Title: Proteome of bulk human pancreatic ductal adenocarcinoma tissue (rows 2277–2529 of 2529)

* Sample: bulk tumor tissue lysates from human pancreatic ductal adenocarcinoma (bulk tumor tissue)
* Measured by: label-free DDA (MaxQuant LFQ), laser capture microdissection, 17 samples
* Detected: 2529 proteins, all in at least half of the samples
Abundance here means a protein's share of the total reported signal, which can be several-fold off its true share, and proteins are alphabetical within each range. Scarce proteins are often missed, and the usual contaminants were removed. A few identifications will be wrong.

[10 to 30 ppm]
ABHD16A (Phosphatidylserine lipase ABHD16A) [O95870]; ADA (Adenosine deaminase) [P00813]; ADI1 (Acireductone dioxygenase) [Q9BV57]; AKT1 (RAC-alpha serine/threonine-protein kinase) [P31749]; ALDH5A1 (Succinate-semialdehyde dehydrogenase, mitochondrial) [P51649]; APOL1 (Apolipoprotein L1) [O14791]; ARHGEF7 (Rho guanine nucleotide exchange factor 7) [Q14155]; ASMTL (Probable bifunctional dTTP/UTP pyrophosphatase/methyltransferase protein) [O95671]; ATAD1 (Outer mitochondrial transmembrane helix translocase) [Q8NBU5]; C1orf198 (Uncharacterized protein C1orf198) [Q9H425]; CALB2/CALB1 (Calretinin) [P22676]; CCAR1 (Cell division cycle and apoptosis regulator protein 1) [Q8IX12]; CD248 (Endosialin) [Q9HCU0]; CIAPIN1 (Anamorsin) [Q6FI81]; CILP (Cartilage intermediate layer protein 1) [O75339]; COA6 (Cytochrome c oxidase assembly factor 6 homolog) [Q5JTJ3]; COPG2 (Coatomer subunit gamma-2) [Q9UBF2]; CPQ (Carboxypeptidase Q) [Q9Y646]; CPSF7 (Cleavage and polyadenylation specificity factor subunit 7) [Q8N684]; CYB5B (Cytochrome b5 type B) [O43169]; DDX60 (Probable ATP-dependent RNA helicase DDX60) [Q8IY21]; DHRS1 (Dehydrogenase/reductase SDR family member 1) [Q96LJ7]; DNAJC5 (DnaJ homolog subfamily C member 5) [Q9H3Z4]; DSC2 (Desmocollin-2) [Q02487].
EMILIN2 (EMILIN-2) [Q9BXX0]; ERAP2 (Endoplasmic reticulum aminopeptidase 2) [Q6P179]; EXOC4 (Exocyst complex component 4) [Q96A65]; FAM50A/FAM50B (Protein FAM50A) [Q14320]; FEN1 (Flap endonuclease 1) [P39748]; FGL2 (Fibroleukin) [Q14314]; GALNT5 (Polypeptide N-acetylgalactosaminyltransferase 5) [Q7Z7M9]; GIPC1/GIPC3 (PDZ domain-containing protein GIPC1) [O14908]; GLYR1 (Cytokine-like nuclear factor N-PAC) [Q49A26]; HIP1 (Huntingtin-interacting protein 1) [O00291]; HMGB3 (High mobility group protein B3) [O15347]; IFI35 (Interferon-induced 35 kDa protein) [P80217]; IGBP1 (Immunoglobulin-binding protein 1) [P78318]; IGFBP2 (Insulin-like growth factor-binding protein 2) [P18065]; LAMTOR3 (Ragulator complex protein LAMTOR3) [Q9UHA4]; LARP1/LARP1B (La-related protein 1) [Q6PKG0]; LNPEP (Leucyl-cystinyl aminopeptidase) [Q9UIQ6]; LNPK (Endoplasmic reticulum junction formation protein lunapark) [Q9C0E8]; LZIC (Protein LZIC) [Q8WZA0]; MGLL (Monoglyceride lipase) [Q99685]; MMUT (Methylmalonyl-CoA mutase, mitochondrial) [P22033]; NAXD (ATP-dependent (S)-NAD(P)H-hydrate dehydratase) [Q8IW45]; NCF4 (Neutrophil cytosol factor 4) [Q15080]; NDUFB6 (NADH dehydrogenase [ubiquinone] 1 beta subcomplex subunit 6) [O95139].
NHERF2 (Na(+)/H(+) exchange regulatory cofactor NHE-RF2) [Q15599]; NOL3 (Nucleolar protein 3) [O60936]; NOP2 (28S rRNA (cytosine(4447)-C(5))-methyltransferase) [P46087]; NQO2 (Ribosyldihydronicotinamide dehydrogenase [quinone]) [P16083]; NT5C (5'(3')-deoxyribonucleotidase, cytosolic type) [Q8TCD5]; NT5C3A (Cytosolic 5'-nucleotidase 3A) [Q9H0P0]; NUDT2 (Bis(5'-nucleosyl)-tetraphosphatase [asymmetrical]) [P50583]; PBLD (Phenazine biosynthesis-like domain-containing protein) [P30039]; PIP4K2C (Phosphatidylinositol 5-phosphate 4-kinase type-2 gamma) [Q8TBX8]; PLRG1 (Pleiotropic regulator 1) [O43660]; PMPCB (Mitochondrial-processing peptidase subunit beta) [O75439]; POGLUT3 (Protein O-glucosyltransferase 3) [Q7Z4H8]; POLDIP2 (Polymerase delta-interacting protein 2) [Q9Y2S7]; POLR2H (DNA-directed RNA polymerases I, II, and III subunit RPABC3) [P52434]; PPIL3 (Peptidyl-prolyl cis-trans isomerase-like 3) [Q9H2H8]; PPP1R13L (RelA-associated inhibitor) [Q8WUF5]; PRPF4 (U4/U6 small nuclear ribonucleoprotein Prp4) [O43172]; PTPN11 (Tyrosine-protein phosphatase non-receptor type 11) [Q06124]; PTRHD1 (Putative peptidyl-tRNA hydrolase PTRHD1) [Q6GMV3]; RAB4A (Ras-related protein Rab-4A) [P20338]; RAP1GDS1 (Rap1 GTPase-GDP dissociation stimulator 1) [P52306]; RBM12 (RNA-binding protein 12) [Q9NTZ6]; RETN (Resistin) [Q9HD89]; RMDN1 (Regulator of microtubule dynamics protein 1) [Q96DB5].
RNPS1 (RNA-binding protein with serine-rich domain 1) [Q15287]; RP2 (Protein XRP2) [O75695]; RPS6KA1 (Ribosomal protein S6 kinase alpha-1) [Q15418]; SEC24A (Protein transport protein Sec24A) [O95486]; SLC25A4 (ADP/ATP translocase 1) [P12235]; SLFN5/SLFN13/SLFN12L/… (Schlafen family member 5) [Q08AF3]; SNCA (Alpha-synuclein) [P37840]; STAB1 (Stabilin-1) [Q9NY15]; STAG2/STAG3 (Cohesin subunit SA-2) [Q8N3U4]; STRN (Striatin) [O43815]; SYNGR2 (Synaptogyrin-2) [O43760]; TNFAIP2 (Tumor necrosis factor alpha-induced protein 2) [Q03169]; TPMT (Thiopurine S-methyltransferase) [P51580]; UCHL5 (Ubiquitin carboxyl-terminal hydrolase isozyme L5) [Q9Y5K5]; USP39 (Ubiquitin carboxyl-terminal hydrolase 39) [Q53GS9]; VPS11 (Vacuolar protein sorting-associated protein 11 homolog) [Q9H270]; VPS18 (Vacuolar protein sorting-associated protein 18 homolog) [Q9P253]; WASL (Actin nucleation-promoting factor WASL) [O00401]; YTHDF2 (YTH domain-containing family protein 2) [Q9Y5A9].

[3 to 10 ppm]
AAK1 (AP2-associated protein kinase 1) [Q2M2I8]; ACAD10 (Acyl-CoA dehydrogenase family member 10) [Q6JQN1]; ACSF3 (Malonate--CoA ligase ACSF3, mitochondrial) [Q4G176]; ACSL4 (Long-chain-fatty-acid--CoA ligase 4) [O60488]; ACSS1 (Acetyl-coenzyme A synthetase 2-like, mitochondrial) [Q9NUB1]; ACSS2 (Acetyl-coenzyme A synthetase, cytoplasmic) [Q9NR19]; ACTR10 (Actin-related protein 10) [Q9NZ32]; ADISSP (Adipose-secreted signaling protein) [Q9GZN8]; AGK (Acylglycerol kinase, mitochondrial) [Q53H12]; AGO1/AGO4 (Protein argonaute-1) [Q9UL18]; AGTRAP (Type-1 angiotensin II receptor-associated protein) [Q6RW13]; AKR1C2 (Aldo-keto reductase family 1 member C2) [P52895]; ALDH1L1 (Cytosolic 10-formyltetrahydrofolate dehydrogenase) [O75891].
ALG2 (Alpha-1,3/1,6-mannosyltransferase ALG2) [Q9H553]; ANK1 (Ankyrin-1) [P16157]; APBB1IP (Amyloid beta A4 precursor protein-binding family B member 1-interacting protein) [Q7Z5R6]; APIP (Methylthioribulose-1-phosphate dehydratase) [Q96GX9]; ARHGAP25 (Rho GTPase-activating protein 25) [P42331]; ARHGEF2 (Rho guanine nucleotide exchange factor 2) [Q92974]; BCAT2 (Branched-chain-amino-acid aminotransferase, mitochondrial) [O15382]; BID (BH3-interacting domain death agonist) [P55957]; BRK1 (Protein BRICK1) [Q8WUW1]; BZW2 (eIF5-mimic protein 1) [Q9Y6E2]; CAMK2G (Calcium/calmodulin-dependent protein kinase type II subunit gamma) [Q13555]; CCDC93 (Coiled-coil domain-containing protein 93) [Q567U6]; CD276 (CD276 antigen) [Q5ZPR3].
CDC73 (Parafibromin) [Q6P1J9]; CDK5 (Cyclin-dependent kinase 5) [Q00535]; CEACAM8 (Cell adhesion molecule CEACAM8) [P31997]; CFL2 (Cofilin-2) [Q9Y281]; CLDN18 (Claudin-18) [P56856]; CLIC6 (Chloride intracellular channel protein 6) [Q96NY7]; COA3 (Cytochrome c oxidase assembly factor 3 homolog, mitochondrial) [Q9Y2R0]; COPS5 (COP9 signalosome complex subunit 5) [Q92905]; CRAT (Carnitine O-acetyltransferase) [P43155]; CSNK1A1/CSNK1A1L (Casein kinase I isoform alpha) [P48729]; CUL3 (Cullin-3) [Q13618]; CYGB (Cytoglobin) [Q8WWM9]; CYP2S1 (Cytochrome P450 2S1) [Q96SQ9].
DAG1 (Dystroglycan 1) [Q14118]; DARS2 (Aspartate--tRNA ligase, mitochondrial) [Q6PI48]; DCUN1D1 (DCN1-like protein 1) [Q96GG9]; DERL2 (Derlin-2) [Q9GZP9]; DGLUCY (D-glutamate cyclase, mitochondrial) [Q7Z3D6]; DLGAP4 (Disks large-associated protein 4) [Q9Y2H0]; DOCK2 (Dedicator of cytokinesis protein 2) [Q92608]; DPP9 (Dipeptidyl peptidase 9) [Q86TI2]; DTYMK (Thymidylate kinase) [P23919]; EDF1 (Endothelial differentiation-related factor 1) [O60869]; ELMO1 (Engulfment and cell motility protein 1) [Q92556]; EML3 (Echinoderm microtubule-associated protein-like 3) [Q32P44]; ENPP4/ENPP7 (Bis(5'-adenosyl)-triphosphatase ENPP4) [Q9Y6X5].
ENY2 (Transcription and mRNA export factor ENY2) [Q9NPA8]; EPS8L1 (Epidermal growth factor receptor kinase substrate 8-like protein 1) [Q8TE68]; EVL (Ena/VASP-like protein) [Q9UI08]; EVPL/EVPLL (Envoplakin) [Q92817]; F13B (Coagulation factor XIII B chain) [P05160]; FAH (Fumarylacetoacetase) [P16930]; FAM136A (Protein FAM136A) [Q96C01]; FILIP1L (Filamin A-interacting protein 1-like) [Q4L180]; GALNT18 (Polypeptide N-acetylgalactosaminyltransferase 18) [Q6P9A2]; GBF1 (Golgi-specific brefeldin A-resistance guanine nucleotide exchange factor 1) [Q92538]; GCDH (Glutaryl-CoA dehydrogenase, mitochondrial) [Q92947]; GCLC (Glutamate--cysteine ligase catalytic subunit) [P48506]; GCLM (Glutamate--cysteine ligase regulatory subunit) [P48507].
GHDC (GH3 domain-containing protein) [Q8N2G8]; GIMAP4 (GTPase IMAP family member 4) [Q9NUV9]; GLRX5 (Glutaredoxin-related protein 5, mitochondrial) [Q86SX6]; GM2A (Ganglioside GM2 activator) [P17900]; GPD1 (Glycerol-3-phosphate dehydrogenase [NAD(+)], cytoplasmic) [P21695]; GSDME (Gasdermin-E) [O60443]; GYS1 (Glycogen [starch] synthase, muscle) [P13807]; HDHD2 (Haloacid dehalogenase-like hydrolase domain-containing protein 2) [Q9H0R4]; HSD17B8 ((3R)-3-hydroxyacyl-CoA dehydrogenase) [Q92506]; HTRA1 (Serine protease HTRA1) [Q92743]; IGHV3-49 (Immunoglobulin heavy variable 3-49) [A0A0A0MS15]; IGHV3-72 (Immunoglobulin heavy variable 3-72) [A0A0B4J1Y9]; IRF2BP2 (Interferon regulatory factor 2-binding protein 2) [Q7Z5L9].
ITGBL1 (Integrin beta-like protein 1) [O95965]; KYAT3 (Kynurenine--oxoglutarate transaminase 3) [Q6YP21]; MAL2 (Protein MAL2) [Q969L2]; MCEE (Methylmalonyl-CoA epimerase, mitochondrial) [Q96PE7]; ME1 (NADP-dependent malic enzyme) [P48163]; MEGF6 (Multiple epidermal growth factor-like domains protein 6) [O75095]; MICAL1 ([F-actin]-monooxygenase MICAL1) [Q8TDZ2]; MLKL (Mixed lineage kinase domain-like protein) [Q8NB16]; MYCBP (c-Myc-binding protein) [Q99417]; NCBP2 (Nuclear cap-binding protein subunit 2) [P52298]; NDUFS8 (NADH dehydrogenase [ubiquinone] iron-sulfur protein 8, mitochondrial) [O00217]; NEK7/NEK6 (Serine/threonine-protein kinase Nek7) [Q8TDX7]; NHLRC2 (NHL repeat-containing protein 2) [Q8NBF2].
NRAS (GTPase NRas) [P01111]; NSDHL (Sterol-4-alpha-carboxylate 3-dehydrogenase, decarboxylating) [Q15738]; NTMT1 (N-terminal Xaa-Pro-Lys N-methyltransferase 1) [Q9BV86]; NUB1 (NEDD8 ultimate buster 1) [Q9Y5A7]; NUDCD2 (NudC domain-containing protein 2) [Q8WVJ2]; NUP214 (Nuclear pore complex protein Nup214) [P35658]; NXN (Nucleoredoxin) [Q6DKJ4]; OGFR (Opioid growth factor receptor) [Q9NZT2]; PACS1 (Phosphofurin acidic cluster sorting protein 1) [Q6VY07]; PADI2 (Protein-arginine deiminase type-2) [Q9Y2J8]; PADI4/KIF26B (Protein-arginine deiminase type-4) [Q9UM07]; PDP1 ([Pyruvate dehydrogenase [acetyl-transferring]]-phosphatase 1, mitochondrial) [Q9P0J1]; PDPR (Pyruvate dehydrogenase phosphatase regulatory subunit, mitochondrial) [Q8NCN5].
PDZD11 (PDZ domain-containing protein 11) [Q5EBL8]; PGM2L1 (Glucose 1,6-bisphosphate synthase) [Q6PCE3]; PGM5 (Phosphoglucomutase-like protein 5) [Q15124]; PLAUR (Urokinase plasminogen activator surface receptor) [Q03405]; PMVK (Phosphomevalonate kinase) [Q15126]; PNLIP (Pancreatic triacylglycerol lipase) [P16233]; PRCP (Lysosomal Pro-X carboxypeptidase) [P42785]; PREB (Guanine nucleotide-exchange factor SEC12) [Q9HCU5]; PSAT1 (Phosphoserine aminotransferase) [Q9Y617]; PTK2 (Focal adhesion kinase 1) [Q05397]; PTTG1IP (Pituitary tumor-transforming gene 1 protein-interacting protein) [P53801]; PTX3 (Pentraxin-related protein PTX3) [P26022]; QNG1 (Queuosine 5'-phosphate N-glycosylase/hydrolase) [Q5T6V5].
RAB13 (Ras-related protein Rab-13) [P51153]; RAB25 (Ras-related protein Rab-25) [P57735]; RAB8B (Ras-related protein Rab-8B) [Q92930]; RAVER1 (Ribonucleoprotein PTB-binding 1) [Q8IY67]; REEP5 (Receptor expression-enhancing protein 5) [Q00765]; RIDA (2-iminobutanoate/2-iminopropanoate deaminase) [P52758]; RTCA (RNA 3'-terminal phosphate cyclase) [O00442]; SART3 (Spliceosome associated factor 3, U4/U6 recycling protein) [Q15020]; SCRIB (Protein scribble homolog) [Q14160]; SEPHS1 (Selenide, water dikinase 1) [P49903]; SERPINA7 (Thyroxine-binding globulin) [P05543]; SH3D19 (SH3 domain-containing protein 19) [Q5HYK7]; SLC25A10 (Mitochondrial dicarboxylate carrier) [Q9UBX3].
SLC35A4 (SLC35A4 upstream open reading frame protein) [L0R6Q1]; SMAD2 (Mothers against decapentaplegic homolog 2) [Q15796]; SMARCE1 (SWI/SNF-related matrix-associated actin-dependent regulator of chromatin subfamily E member 1) [Q969G3]; SNTB1 (Beta-1-syntrophin) [Q13884]; SNX18 (Sorting nexin-18) [Q96RF0]; SORBS2 (Sorbin and SH3 domain-containing protein 2) [O94875]; SPARCL1 (SPARC-like protein 1) [Q14515]; SPTB (Spectrin beta chain, erythrocytic) [P11277]; SRP14 (Signal recognition particle 14 kDa protein) [P37108]; SRPX2 (Sushi repeat-containing protein SRPX2) [O60687]; SRSF4 (Serine/arginine-rich splicing factor 4) [Q08170]; STK38L (Serine/threonine-protein kinase 38-like) [Q9Y2H1]; SULT1A4/SULT1A3 (Sulfotransferase 1A4) [P0DMN0].
TBL1XR1/TBL1X/TBL1Y (F-box-like/WD repeat-containing protein TBL1XR1) [Q9BZK7]; TCEAL3/TCEAL5/TCEAL6 (Transcription elongation factor A protein-like 3) [Q969E4]; THOP1 (Thimet oligopeptidase) [P52888]; THYN1 (Thymocyte nuclear protein 1) [Q9P016]; TMEM263 (Transmembrane protein 263) [Q8WUH6]; TMEM63A (Mechanosensitive cation channel TMEM63A) [O94886]; TMEM87A (Transmembrane protein 87A) [Q8NBN3]; TNS2 (Tensin-2) [Q63HR2]; TRMT112 (Multifunctional methyltransferase subunit TRM112-like protein) [Q9UI30]; TRNT1 (CCA tRNA nucleotidyltransferase 1, mitochondrial) [Q96Q11]; TTC38 (Tetratricopeptide repeat protein 38) [Q5R3I4]; TUBA1C (Tubulin alpha-1C chain) [Q9BQE3]; UAP1L1 (UDP-N-acetylhexosamine pyrophosphorylase-like protein 1) [Q3KQV9].
UBLCP1 (Ubiquitin-like domain-containing CTD phosphatase 1) [Q8WVY7]; USP10 (Ubiquitin carboxyl-terminal hydrolase 10) [Q14694]; WDR82 (WD repeat-containing protein 82) [Q6UXN9].

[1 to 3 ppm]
SMTN (Smoothelin) [P53814].

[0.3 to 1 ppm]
CPS1 (Carbamoyl-phosphate synthase [ammonia], mitochondrial) [P31327]; SYNM (Synemin) [O15061].